# atpG3, ATP synthase gamma chain, Rhizobium favelukesii

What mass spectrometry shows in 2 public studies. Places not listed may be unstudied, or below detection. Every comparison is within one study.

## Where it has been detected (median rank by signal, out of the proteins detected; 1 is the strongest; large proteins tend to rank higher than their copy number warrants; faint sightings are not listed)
cultured cells	#190 of 3300 (1 study)

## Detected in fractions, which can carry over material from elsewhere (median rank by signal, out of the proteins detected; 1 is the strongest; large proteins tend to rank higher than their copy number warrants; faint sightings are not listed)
cultured cells, membranes	#41 of 2800 (1 study)
cultured cells, cytosol	#280 of 1800 (1 study)